Title: I79_023202 – Endothelial differentiation-related factor 1, Cricetulus griseus

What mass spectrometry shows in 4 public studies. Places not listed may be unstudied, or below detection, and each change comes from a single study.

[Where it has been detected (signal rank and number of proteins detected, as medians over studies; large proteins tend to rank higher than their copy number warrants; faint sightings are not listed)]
CHO-K1 cells — rank 1200 of 4400 (3 studies, 310 to 1300)
CHO-K1GS cells — rank 2000 of 4700 (1 study)

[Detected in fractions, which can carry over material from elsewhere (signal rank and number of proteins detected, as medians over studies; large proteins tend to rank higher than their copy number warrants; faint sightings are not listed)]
CHO cells, subcellular fractions pooled — rank 1300 of 4600 (1 study)

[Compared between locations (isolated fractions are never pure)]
small extracellular vesicles vs soluble host cell protein, late death phase, in Cricetulus griseus CHO-K1 cells: quantified only in HCP late death (n=2)